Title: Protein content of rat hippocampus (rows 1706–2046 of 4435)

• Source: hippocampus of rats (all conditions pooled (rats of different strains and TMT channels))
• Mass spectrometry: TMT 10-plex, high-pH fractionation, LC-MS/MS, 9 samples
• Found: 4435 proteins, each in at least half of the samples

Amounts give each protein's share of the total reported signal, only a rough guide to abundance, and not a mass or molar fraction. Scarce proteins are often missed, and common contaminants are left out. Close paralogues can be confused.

• Wasf3 Wiskott-Aldrich syndrome protein family member [M0R7F3]; 71 ppm
• Rps14 Small ribosomal subunit protein uS11 [P13471]; 71 ppm
• Dock3 Dedicator of cyto-kinesis 3 [F1M4N6]; 71 ppm
• Specc1 Sperm antigen with calponin homology and coiled-coil domains 1 [A0A0G2K5D7]; 71 ppm
• Acad8 Acyl-CoA dehydrogenase family, member 8 [M0RDK9]; 71 ppm
• Ocrl Inositol polyphosphate 5-phosphatase OCRL [D3ZGS3]; 71 ppm
• Setd3 Actin-histidine N-methyltransferase [G3V6U9]; 71 ppm
• Rb1cc1 RB1-inducible coiled-coil protein 1 [D3ZHK4]; 71 ppm
• Cd200 Cd200 molecule [A0A5D0]; 71 ppm
• Mtmr9 [Q5XIN4]; 71 ppm
• Strn4 Striatin 4 [A0A0G2JX43]; 71 ppm
• Ube2k Ubiquitin-conjugating enzyme E2K [D3ZXS8]; 70 ppm
• Magi2 Membrane-associated guanylate kinase, WW and PDZ domain-containing protein 2 [O88382]; 70 ppm
• Snta1 Alpha-1-syntrophin [B5DFL0]; 70 ppm
• Eftud2 116 kDa U5 small nuclear ribonucleoprotein component [F1LM66]; 70 ppm
• Homer2 Homer protein homolog 2 [O88801]; 70 ppm
• Hsd17b10 3-hydroxyacyl-CoA dehydrogenase type-2 [O70351]; 70 ppm
• Ppp3r1 Calcineurin subunit B type 1 [P63100]; 70 ppm
• Atp5mpl ATP synthase subunit ATP5MPL, mitochondrial [D3Z9R8]; 70 ppm
• Nme3 Nucleoside diphosphate kinase [G3V816]; 70 ppm
• Hpcal1 Hippocalcin-like protein 1 [P62749]; 70 ppm
• Septin6 Septin [B5DFG5]; 70 ppm
• U2af2 Splicing factor U2AF subunit [F2Z3T9]; 70 ppm
• RGD1302996 Uncharacterized protein C6orf136 homolog [Q6MG12]; 70 ppm
• Ptbp2 Polypyrimidine tract-binding protein 2 [Q66H20]; 69 ppm
• Btbd17 BTB domain containing 17 [D4A8L9]; 69 ppm
• Setd7 Histone-lysine N-methyltransferase SETD7 [D4ADE5]; 69 ppm
• Ppm1a Protein phosphatase 1A [P20650]; 69 ppm
• Ccdc66 Coiled-coil domain containing 66 [D3ZB56]; 69 ppm
• Pitpnm2 Phosphatidylinositol transfer protein, membrane-associated 2 [A0A0G2JW50]; 69 ppm
• Rpl27 Large ribosomal subunit protein eL27 [P61354]; 69 ppm
• Gabarapl1 Gamma-aminobutyric acid receptor-associated protein-like 1 [Q0VGK0]; 69 ppm
• Pak2 Serine/threonine-protein kinase PAK 2 [Q64303]; 69 ppm
• Mcts1 Malignant T-cell-amplified sequence 1 [Q4G009]; 69 ppm
• Fech Ferrochelatase [D3ZBM3]; 69 ppm
• Ccdc88a Coiled coil domain containing 88A [D3ZYD7]; 69 ppm
• Igg-2a Ig gamma-2A chain C region [P20760]; 69 ppm
• Arfgef3 ARFGEF family member 3 [D3ZF86]; 69 ppm
• Dip2b Disco-interacting protein 2 homolog B [A0A0G2JY22]; 68 ppm
• Safb Scaffold attachment factor B1 [O88453]; 68 ppm
• Arhgap32 Rho GTPase activating protein 32 [F1MAK3]; 68 ppm
• Cars1 Cysteine--tRNA ligase, cytoplasmic [G3V9K0]; 68 ppm
• Pld3 5'-3' exonuclease PLD3 [Q5FVH2]; 68 ppm
• Rtraf RNA transcription, translation and transport factor protein [F7EMB2]; 68 ppm
• Pnpt1 Polyribonucleotide nucleotidyltransferase 1, mitochondrial [G3V6G7]; 68 ppm
• Cadm1 Cell adhesion molecule 1 [Q6AYP5]; 68 ppm
• Cpne2 Copine-2 [F1M1L9]; 68 ppm
• Ptpra Receptor-type tyrosine-protein phosphatase [Q66HJ7]; 68 ppm
• Tsc22d1 TSC22 domain family protein 1 [P62501]; 68 ppm
• Hpcal4 Hippocalcin-like protein 4 [P35332]; 68 ppm
• Mtx1 Metaxin-1 [A0A0G2JU49]; 68 ppm
• Htra2 Serine protease HTRA2, mitochondrial [B0BNB9]; 68 ppm
• Hmgcs1 Hydroxymethylglutaryl-CoA synthase, cytoplasmic [P17425]; 68 ppm
• LOC100910272 Signal recognition particle subunit SRP72 [D4A7R0]; 67 ppm
• Fsd1l Fibronectin type III and SPRY domain containing 1-like [A0A0G2JZ60]; 67 ppm
• Dcun1d1 DCN1-like protein [D3ZRV0]; 67 ppm
• Gstz1 Maleylacetoacetate isomerase [P57113]; 67 ppm
• Hsd17b4 Peroxisomal multifunctional enzyme type 2 [P97852]; 67 ppm
• Coro7 Coronin-7 [O35828]; 67 ppm
• Slc25a46 Mitochondrial outer membrane protein SLC25A46 [Q5EB62]; 67 ppm
• Cul4b Cullin-4B [D3ZK73]; 67 ppm
• Hmgcl Hydroxymethylglutaryl-CoA lyase, mitochondrial [P97519]; 66 ppm
• Carmil2 Capping protein regulator and myosin 1 linker 2 [D3ZC15]; 66 ppm
• Dgkb Diacylglycerol kinase beta [P49621]; 66 ppm
• Mccc2 Methylcrotonoyl-CoA carboxylase beta chain, mitochondrial [Q5XIT9]; 66 ppm
• Hnrnpll Heterogeneous nuclear ribonucleoprotein L-like [D4A3E1]; 66 ppm
• Chmp7 Charged multivesicular body protein 7 [D4A7H9]; 66 ppm
• Armt1 Damage-control phosphatase ARMT1 [Q6AYT5]; 66 ppm
• Ntrk2 BDNF/NT-3 growth factors receptor [Q63604]; 66 ppm
• Pdyn Proenkephalin-B [P06300]; 66 ppm
• Slc16a1 Monocarboxylate transporter 1 [P53987]; 66 ppm
• Snx1 Sorting nexin-1 [Q99N27]; 66 ppm
• Stat1 Signal transducer and activator of transcription [F1M9D6]; 66 ppm
• Rpl31 Large ribosomal subunit protein eL31 [P62902]; 66 ppm
• Gdpd1 Lysophospholipase D GDPD1 [Q0VGK4]; 66 ppm
• Uba6 Ubiquitin-like modifier-activating enzyme 6 [D4A8H3]; 66 ppm
• Cyth3 Cytohesin-3 [P97696]; 66 ppm
• Tbc1d24 TBC1 domain family member 24 [D4A3Z3]; 66 ppm
• Map7d2 MAP7 domain-containing protein 2 [D4A4L4]; 66 ppm
• Prmt1 Protein arginine N-methyltransferase 1 [Q63009]; 66 ppm
• A0A0G2KBB9; 66 ppm
• Oxsm 3-oxoacyl-[acyl-carrier-protein] synthase, mitochondrial [G3V6R7]; 65 ppm
• Hnrnph3 Heterogeneous nuclear ribonucleoprotein H3 [D4ABK7]; 65 ppm
• Eml1 Echinoderm microtubule-associated protein-like 1 [Q4V8C3]; 65 ppm
• Myl6 Myosin light polypeptide 6 [Q64119]; 65 ppm
• Vps26a Vacuolar protein sorting-associated protein 26A [Q6AY86]; 65 ppm
• Cetn2 Centrin 2 [G3V9W0]; 64 ppm
• Sez6l2 Seizure 6-like protein 2 [D4A6P1]; 64 ppm
• Gmps GMP synthase [glutamine-hydrolyzing] [Q4V7C6]; 64 ppm
• Tjp2 Tight junction protein 2 [Q3ZB99]; 64 ppm
• GLTP Glycolipid transfer protein [B0BNM9]; 64 ppm
• Vps45 Vacuolar protein sorting-associated protein 45 [O08700]; 64 ppm
• Tmsb10 Thymosin beta-10 [P63312]; 64 ppm
• Cdip1 Cell death-inducing p53-target protein 1 [Q5U2U6]; 64 ppm
• Trim9 E3 ubiquitin-protein ligase TRIM9 [Q91ZY8]; 64 ppm
• C2cd5 C2 calcium-dependent domain containing 5 [D4A5B3]; 64 ppm
• Smap1 Small ArfGAP 1 [M0RC57]; 63 ppm
• Fn3krp protein-ribulosamine 3-kinase [B2RYN1]; 63 ppm
• Ate1 Arginyl-tRNA--protein transferase 1 [D4A2N1]; 63 ppm
• Sf3a3 Splicing factor 3a, subunit 3 [Q4KLI7]; 63 ppm
• Gk Glycerol kinase [Q63060]; 63 ppm
• Hagh Hydroxyacylglutathione hydrolase, mitochondrial [O35952]; 63 ppm
• Usp15 Ubiquitin carboxyl-terminal hydrolase 15 [Q9R085]; 63 ppm
• LOC100361811 60S ribosomal protein L21 [Q6PDW2]; 63 ppm
• Slc6a7 Sodium-dependent proline transporter [P28573]; 63 ppm
• Ddost Dolichyl-diphosphooligosaccharide--protein glycosyltransferase 48 kDa subunit [Q641Y0]; 63 ppm
• Tenm4 Teneurin transmembrane protein 4 [F1LZ38]; 63 ppm
• Rab3b Ras-related protein Rab-3B [Q63941]; 63 ppm
• Acadm Medium-chain specific acyl-CoA dehydrogenase, mitochondrial [P08503]; 63 ppm
• Ube3c Ubiquitin-protein ligase E3C [D3ZHB7]; 63 ppm
• Cacna1a Voltage-dependent P/Q-type calcium channel subunit alpha-1A [P54282]; 63 ppm
• Napepld N-acyl-phosphatidylethanolamine-hydrolyzing phospholipase D [Q769K2]; 62 ppm
• Ruvbl1 RuvB-like 1 [P60123]; 62 ppm
• Aimp2 Aminoacyl tRNA synthase complex-interacting multifunctional protein 2 [Q32PX2]; 62 ppm
• Trnt1 CCA tRNA nucleotidyltransferase 1, mitochondrial [Q4VBH2]; 62 ppm
• Ranbp1 RAN binding protein 1 [D4A2G9]; 62 ppm
• Ndufa5 NADH dehydrogenase [ubiquinone] 1 alpha subcomplex subunit 5 [Q63362]; 62 ppm
• Dnajb4 DnaJ heat shock protein family (Hsp40) member B4 [Q5XIP0]; 62 ppm
• Stk38l non-specific serine/threonine protein kinase [A4GW50]; 62 ppm
• Comt Catechol O-methyltransferase [P22734]; 62 ppm
• Fmnl1 Formin-like 1 [A0A0G2JYU6]; 62 ppm
• Slc30a9 [D3ZWW5]; 62 ppm
• Grhpr Glyoxylate reductase/hydroxypyruvate reductase [B0BN46]; 62 ppm
• Rab3gap1 Rab3 GTPase-activating protein catalytic subunit [P69735]; 62 ppm
• Snrnp70 [B2RZ74]; 62 ppm
• Igh-1a Ig gamma-2B chain C region [P20761]; 62 ppm
• Pgm5 Phosphoglucomutase-like protein 5 [D3ZVR9]; 62 ppm
• Pgls 6-phosphogluconolactonase [P85971]; 62 ppm
• Ggt7 Glutathione hydrolase 7 [Q99MZ4]; 61 ppm
• Bcl2l13 Bcl2-like 13 [D3ZT71]; 61 ppm
• Nap1l1 Nucleosome assembly protein 1-like 1 [Q9Z2G8]; 61 ppm
• Nedd4 E3 ubiquitin-protein ligase NEDD4 [Q62940]; 61 ppm
• Rangap1 RAN GTPase activating protein 1 [F1MAA5]; 61 ppm
• Sema7a Semaphorin-7A [D3ZQP6]; 61 ppm
• Cad Multifunctional protein CAD [D4A8A0]; 61 ppm
• Psmd14 [Q4V8E2]; 61 ppm
• Grm1 Metabotropic glutamate receptor 1 [P23385]; 61 ppm
• Ccdc93 Coiled-coil domain-containing protein 93 [Q5BJT7]; 61 ppm
• Tsfm Elongation factor Ts, mitochondrial [Q9QYU2]; 61 ppm
• Dnaja1 DnaJ homolog subfamily A member 1 [P63036]; 61 ppm
• Ttc7b Tetratricopeptide repeat domain 7B [A0A0G2JXJ6]; 61 ppm
• M6pr Cation-dependent mannose-6-phosphate receptor [Q6AY20]; 61 ppm
• Chchd2 [M0R785]; 61 ppm
• Ptprn2 Receptor-type tyrosine-protein phosphatase N2 [Q63475]; 61 ppm
• Scamp3 Secretory carrier-associated membrane protein [E9PTW1]; 61 ppm
• Rbm25 RNA binding motif protein 25 [F1LT30]; 61 ppm
• Cmas N-acylneuraminate cytidylyltransferase [P69060]; 61 ppm
• Syt2 Synaptotagmin-2 [P29101]; 61 ppm
• Adsl Adenylosuccinate lyase [D3ZW08]; 61 ppm
• Crkl Crk-like protein [Q5U2U2]; 61 ppm
• Rogdi Protein rogdi homolog [Q4V7D2]; 61 ppm
• Ptpn9 Tyrosine-protein phosphatase non-receptor type 9 [Q641Z2]; 60 ppm
• S100a13 [D3ZTB5]; 60 ppm
• Cc2d1a Coiled-coil and C2 domain-containing protein 1A [Q66HA5]; 60 ppm
• Mt-nd5 NADH-ubiquinone oxidoreductase chain 5 [P11661]; 60 ppm
• Dip2c Disco-interacting protein 2 homolog C [D3ZZB0]; 60 ppm
• Ndufaf1 Complex I intermediate-associated protein 30, mitochondrial [F1LWG4]; 60 ppm
• Gpsm1 G-protein-signaling modulator 1 [Q9R080]; 60 ppm
• Hectd4 [F1LZX5]; 60 ppm
• Aip AH receptor-interacting protein [Q5FWY5]; 60 ppm
• Acsl3 Fatty acid CoA ligase Acsl3 [Q63151]; 60 ppm
• Ide Insulin-degrading enzyme [P35559]; 60 ppm
• Spcs2 Signal peptidase complex subunit 2 [D3ZD11]; 60 ppm
• Jam3 Junctional adhesion molecule C [Q68FQ2]; 60 ppm
• Spon1 Spondin-1 [P35446]; 60 ppm
• Capza1 F-actin-capping protein subunit alpha-1 [B2GUZ5]; 60 ppm
• Cops2 COP9 signalosome complex subunit 2 [P61203]; 59 ppm
• Bltp3b Bridge-like lipid transfer protein family member 3B [M0R8V0]; 59 ppm
• Gyg1 Glycogenin-1 [O08730]; 59 ppm
• C2cd2l C2CD2-like [A0A0G2K2V4]; 59 ppm
• Acot2/Acot1 Acyl-coenzyme A thioesterase 2, mitochondrial [O55171]; 59 ppm
• Vta1 Vesicle trafficking 1 [A0A096MKH2]; 59 ppm
• Ptges2 Prostaglandin E synthase 2 [D4AE56]; 59 ppm
• Rptor Regulatory associated protein of MTOR, complex 1 [D3ZDU2]; 59 ppm
• Fgb Fibrinogen beta chain [P14480]; 59 ppm
• Actr1a Alpha-centractin [P85515]; 59 ppm
• Nbas NBAS subunit of NRZ tethering complex [F1M0U5]; 59 ppm
• Ptgr2 Prostaglandin reductase 2 [Q5BK81]; 59 ppm
• Tm9sf4 Transmembrane 9 superfamily member 4 [Q4KLL4]; 59 ppm
• Ncstn Nicastrin [Q8CGU6]; 59 ppm
• Tmem65 [F1LQZ0]; 59 ppm
• Gaa Lysosomal alpha-glucosidase [Q6P7A9]; 59 ppm
• Ppp2r5c [D4A1A5]; 59 ppm
• Mri1 Methylthioribose-1-phosphate isomerase [Q5HZE4]; 58 ppm
• Tanc1 Protein TANC1 [Q6F6B3]; 58 ppm
• Dcaf7 [B2RZ68]; 58 ppm
• Cisd3 CDGSH iron sulfur domain 3 [A0A0G2JW34]; 58 ppm
• Trappc12 Trafficking protein particle complex subunit 12 [D3ZE49]; 58 ppm
• Ampd3 AMP deaminase 3 [O09178]; 58 ppm
• Them6 Protein THEM6 [Q5XIE1]; 58 ppm
• Ttyh1 Protein tweety homolog 1 [P0C5X8]; 58 ppm
• Akap2 A-kinase anchor protein 2 [Q5U301]; 58 ppm
• Rpl9 Large ribosomal subunit protein uL6 [P17077]; 58 ppm
• Rps20 Small ribosomal subunit protein uS10 [P60868]; 58 ppm
• Cdc42ep4 CDC42 effector protein 4 [B1WC33]; 58 ppm
• Slc25a18 Mitochondrial glutamate carrier 2 [Q505J6]; 58 ppm
• Dhtkd1 2-oxoadipate dehydrogenase complex component E1 [Q4KLP0]; 58 ppm
• Tpm2 Tropomyosin beta chain [P58775]; 58 ppm
• Bckdha 2-oxoisovalerate dehydrogenase subunit alpha, mitochondrial [P11960]; 58 ppm
• Vti1b Vesicle transport through interaction with t-SNAREs homolog 1B [P58200]; 57 ppm
• Marcksl1 MARCKS-related protein [Q9EPH2]; 57 ppm
• Mobp Myelin-associated oligodendrocyte basic protein [Q63327]; 57 ppm
• Itm2c Integral membrane protein 2C [Q5PQL7]; 57 ppm
• Rabl6 RAB, member RAS oncogene family-like 6 [D3ZKQ4]; 57 ppm
• Osbpl6 Oxysterol-binding protein [D4A0F3]; 57 ppm
• Ttc1 Tetratricopeptide repeat protein 1 [Q66H09]; 57 ppm
• Tmed7 Transmembrane emp24 domain-containing protein 7 [D3ZTX0]; 57 ppm
• Kcna2 Potassium voltage-gated channel subfamily A member 2 [P63142]; 57 ppm
• Nadk2 NAD kinase 2, mitochondrial [Q1HCL7]; 57 ppm
• Kcnq2 Potassium voltage-gated channel subfamily KQT member 2 [O88943]; 57 ppm
• Atxn2l Atxn2l protein [B3DMA1]; 57 ppm
• Calu Calumenin [O35783]; 57 ppm
• Atp5mg ATP synthase F(0) complex subunit g, mitochondrial [Q6PDU7]; 57 ppm
• Isoc1 Isochorismatase domain-containing protein 1 [Q6I7R3]; 57 ppm
• Rab11fip5 Rab11 family-interacting protein 5 [A0A0G2K4A0]; 57 ppm
• Ufm1 Ubiquitin-fold modifier 1 [Q5BJP3]; 57 ppm
• Sltm SAFB-like transcription modulator [A0A0G2K904]; 57 ppm
• Mtmr12 Myotubularin-related protein 12 [Q5FVM6]; 57 ppm
• Chmp2a [B2RZB5]; 57 ppm
• Cacna2d2 Voltage-dependent calcium channel subunit alpha-2/delta-2 [Q8CFG6]; 57 ppm
• Psmd5 26S proteasome non-ATPase regulatory subunit 5 [G3V8G2]; 57 ppm
• Wipi2 WD repeat domain phosphoinositide-interacting protein 2 [Q6AY57]; 56 ppm
• Cherp Calcium homeostasis endoplasmic reticulum protein [D3ZAX5]; 56 ppm
• Crtc1 CREB-regulated transcription coactivator 1 [Q157S1]; 56 ppm
• Fam120b Constitutive coactivator of peroxisome proliferator-activated receptor gamma [A0A0G2K8J8]; 56 ppm
• Cpd Carboxypeptidase D [Q9JHW1]; 56 ppm
• Pgp Glycerol-3-phosphate phosphatase [D3ZDK7]; 56 ppm
• Pkn3 Protein kinase N3 [D3ZC07]; 56 ppm
• Rmdn3 Regulator of microtubule dynamics protein 3 [Q66H15]; 56 ppm
• Asah1 Acid ceramidase [Q6P7S1]; 56 ppm
• Sorcs2 Sortilin-related VPS10 domain containing receptor 2 [D3ZW09]; 56 ppm
• Psme2 Proteasome activator complex subunit 2 [Q63798]; 56 ppm
• Bcap29 B-cell receptor-associated protein [Q5XIU4]; 56 ppm
• Map6d1 [D3ZT16]; 56 ppm
• Micu1 Calcium uptake protein 1, mitochondrial [Q6P6Q9]; 55 ppm
• Ap2s1 AP-2 complex subunit sigma [P62744]; 55 ppm
• Actr10 Actin-related protein 10 [Q5M9F7]; 55 ppm
• Csnk1a1 Casein kinase I isoform alpha [P97633]; 55 ppm
• Lrrc57 Leucine-rich repeat-containing protein 57 [Q5FVI3]; 55 ppm
• Rin1 Ras and Rab interactor 1 [P97680]; 55 ppm
• Ergic1 Endoplasmic reticulum-Golgi intermediate compartment protein [F1LU48]; 55 ppm
• Slc1a4 [Q76GL9]; 55 ppm
• Gfm1 Elongation factor G, mitochondrial [Q07803]; 55 ppm
• Abhd11 sn-1-specific diacylglycerol lipase ABHD11 [D3ZXK4]; 55 ppm
• Gapvd1 GTPase activating protein and VPS9 domains 1 [D4A022]; 55 ppm
• Nploc4 Nuclear protein localization protein 4 homolog [Q9ES54]; 55 ppm
• Zc2hc1a Zinc finger C2HC domain-containing protein 1A [B5DF95]; 55 ppm
• Impdh2 Inosine-5'-monophosphate dehydrogenase 2 [E9PU28]; 55 ppm
• Rpsa Small ribosomal subunit protein uS2 [P38983]; 55 ppm
• Rundc3a RUN domain-containing protein 3A [F1LRZ9]; 55 ppm
• Acaca Acetyl-CoA carboxylase 1 [P11497]; 55 ppm
• Syn3 Synapsin-3 [O70441]; 55 ppm
• Acss1 Acetyl-coenzyme A synthetase [D3ZZN3]; 55 ppm
• Sorbs1 Sorbin and SH3 domain containing 1 [F1M820]; 55 ppm
• Rpl35 Large ribosomal subunit protein uL29 [P17078]; 54 ppm
• Gpx1 Glutathione peroxidase 1 [P04041]; 54 ppm
• Qars1 Glutamine--tRNA ligase [Q66H61]; 54 ppm
• Ociad1 OCIA domain-containing protein 1 [Q5XIG4]; 54 ppm
• Rbfox2 RNA binding protein fox-1 homolog 2 [A1A5R1]; 54 ppm
• Bag6 Large proline-rich protein BAG6 [Q6MG49]; 54 ppm
• Galns N-acetylgalactosamine-6-sulfatase [Q32KJ6]; 54 ppm
• Sec23ip SEC23-interacting protein [G3V8Q8]; 54 ppm
• Ralgapa1 Ral GTPase-activating protein subunit alpha-1 [O55007]; 54 ppm
• Dync1i2 Cytoplasmic dynein 1 intermediate chain 2 [Q62871]; 54 ppm
• Arhgap21 Rho GTPase-activating protein 21 [F1LXQ7]; 54 ppm
• Vcam1 Vascular cell adhesion protein 1 [P29534]; 54 ppm
• Dnaja4 DnaJ (Hsp40) homolog, subfamily A, member 4 [Q4QR73]; 54 ppm
• Adk Adenosine kinase [Q64640]; 54 ppm
• Gbe1 1,4-alpha-glucan branching enzyme [A0A0G2JTB2]; 54 ppm
• Pfdn2 Prefoldin subunit 2 [B0BN18]; 53 ppm
• Smpd2 Sphingomyelin phosphodiesterase 2 [Q9ET64]; 53 ppm
• Tjp1 Tight junction protein ZO-1 [A0A0G2K2P5]; 53 ppm
• Lgi3 Leucine-rich repeat LGI family, member 3 [D3ZN61]; 53 ppm
• Gmppb [D4A746]; 53 ppm
• Gucy1b1 Guanylate cyclase soluble subunit beta-1 [P20595]; 53 ppm
• Cyb5a Cytochrome b5 [P00173]; 53 ppm
• Abcb8 Mitochondrial potassium channel ATP-binding subunit [Q5RKI8]; 53 ppm
• Hmgb3 High mobility group protein B3 [B0BN99]; 53 ppm
• Ero1a ERO1-like protein alpha [Q8R4A1]; 53 ppm
• Tnfaip8l3 TNF alpha induced protein 8 like 3 [F1LX20]; 53 ppm
• Asmtl Acetylserotonin O-methyltransferase-like [D4AA35]; 53 ppm
• Eif4a3 Eukaryotic initiation factor 4A-III [Q3B8Q2]; 53 ppm
• Slc25a20 Mitochondrial carnitine/acylcarnitine carrier protein [P97521]; 53 ppm
• Atg16l1 Autophagy-related protein 16-1 [D3ZFK6]; 53 ppm
• Nlgn2 Neuroligin-2 [Q62888]; 52 ppm
• Syt3 Synaptotagmin-3 [P40748]; 52 ppm
• Usp11 Ubiquitin carboxyl-terminal hydrolase 11 [Q5D006]; 52 ppm
• Wdr13 WD repeat domain 13 [G3V6Q3]; 52 ppm
• Snap29 Synaptosomal-associated protein 29 [Q9Z2P6]; 52 ppm
• Dlgap2 Disks large-associated protein 2 [P97837]; 52 ppm
• G2 RIKEN cDNA D430041D05 gene like [F1LXC7]; 52 ppm
• Nell2 Protein kinase C-binding protein NELL2 [Q62918]; 52 ppm
• Adgrl3 Adhesion G protein-coupled receptor L3 [Q9Z173]; 52 ppm
• Mrps27 Small ribosomal subunit protein mS27 [D4A3E8]; 52 ppm
• Psmd9 26S proteasome non-ATPase regulatory subunit 9 [Q9WTV5]; 52 ppm
• Cfap418 Cilia- and flagella-associated protein 418 [Q6AY71]; 52 ppm
• Lgalsl Galectin [B4F7A3]; 52 ppm
• Arhgap12 Rho GTPase-activating protein 12 [A0A0G2K1Z2]; 52 ppm
• Ctps1 CTP synthase [B1WC02]; 52 ppm
• Lrrc4b Leucine-rich repeat-containing protein 4B [P0CC10]; 52 ppm
• Fbxl20 F-box/LRR-repeat protein 20 [Q9QZH7]; 52 ppm
• Zfp330 Zinc finger protein 330 [D3ZSN4]; 52 ppm
• Ptpre Receptor-type tyrosine-protein phosphatase epsilon [B2GV87]; 52 ppm
• Xpo7 Exportin 7 [A0A0G2JWA3]; 51 ppm
• L2hgdh L-2-hydroxyglutarate dehydrogenase, mitochondrial [D3ZVS2]; 51 ppm
• Il1rap Interleukin-1 receptor accessory protein [Q63621]; 51 ppm
• Pdk1 [Pyruvate dehydrogenase (acetyl-transferring)] kinase isozyme 1, mitochondrial [Q63065]; 51 ppm
• Scpep1 Retinoid-inducible serine carboxypeptidase [Q920A6]; 51 ppm
• Bag5 BAG family molecular chaperone regulator 5 [Q5QJC9]; 51 ppm
• Ppif Peptidyl-prolyl cis-trans isomerase F, mitochondrial [P29117]; 51 ppm
• Map1s Microtubule-associated protein 1S [P0C5W1]; 51 ppm
• Adprh ADP-ribosylhydrolase ARH1 [Q02589]; 51 ppm
• Dab2ip Disabled homolog 2-interacting protein [Q6P730]; 51 ppm
• Ptpn23 Tyrosine-protein phosphatase non-receptor type 23 [O88902]; 51 ppm
• Cspg4 Chondroitin sulfate proteoglycan 4 [Q00657]; 51 ppm
• Rabgef1 [G3V631]; 51 ppm
• Spryd7 SPRY domain-containing protein 7 [Q5M7T2]; 51 ppm
• Uqcc1 Ubiquinol-cytochrome c reductase complex assembly factor 1 [Q32Q54]; 51 ppm
• Tpd52l2 Tumor protein D54 [Q6PCT3]; 51 ppm
• Flnb Filamin B [D4A8D5]; 51 ppm
• Txnrd2 Thioredoxin reductase 2, mitochondrial [Q9Z0J5]; 50 ppm
• Hdgfl3 Hepatoma-derived growth factor-related protein 3 [Q923W4]; 50 ppm
• Otud6b ubiquitinyl hydrolase 1 [D3ZGY2]; 50 ppm
• Ddi2 DNA-damage inducible protein 2 [Q4V8J5]; 50 ppm
• Mecr Enoyl-[acyl-carrier-protein] reductase, mitochondrial [Q9Z311]; 50 ppm
• Rmdn1 Regulator of microtubule dynamics protein 1 [Q4G069]; 50 ppm
• Sh3glb1 Endophilin-B1 [Q6AYE2]; 50 ppm
• Rps6ka3 Ribosomal protein S6 kinase [D3Z8E0]; 50 ppm
• Cit Citron rho-interacting kinase [E9PSL7]; 49 ppm
• Syt5 Synaptotagmin-5 [P47861]; 49 ppm
• Sat2 [D3Z9J8]; 49 ppm
• Psme1 Proteasome activator complex subunit 1 [Q63797]; 49 ppm
• Vat1 Synaptic vesicle membrane protein VAT-1 homolog [Q3MIE4]; 49 ppm
• Fsd1 Fibronectin type III and SPRY domain-containing protein 1 [B1H2A2]; 49 ppm
• Pcyox1 Prenylcysteine oxidase 1 [Q99ML5]; 49 ppm
• Prex2 Phosphatidylinositol 3,4,5-trisphosphate-dependent Rac exchanger 2 protein [A0A0G2KA11]; 49 ppm
• Fah Fumarylacetoacetase [P25093]; 49 ppm
• Ube2n Ubiquitin-conjugating enzyme E2 N [Q9EQX9]; 49 ppm
• Ndufa3 NADH dehydrogenase [ubiquinone] 1 alpha subcomplex subunit 3 [A0A0G2KAA3]; 49 ppm
• Sart3 Spliceosome associated factor 3, U4/U6 recycling protein [D3ZAS8]; 49 ppm
• Tcea1 Transcription elongation factor A protein 1 [Q4KLL0]; 49 ppm